Xenopus tropicalis psmd4 (26S proteasome non-ATPase regulatory subunit 4) [A0A803K6G3]

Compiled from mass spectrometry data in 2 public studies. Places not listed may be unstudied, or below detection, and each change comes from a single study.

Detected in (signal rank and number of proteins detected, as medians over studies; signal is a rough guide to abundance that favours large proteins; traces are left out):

- embryo; rank 760 of 1900 (1 study)
- toe tip with claw; rank 1100 of 2100 (1 study)
- toe tip; rank 1200 of 2300 (1 study)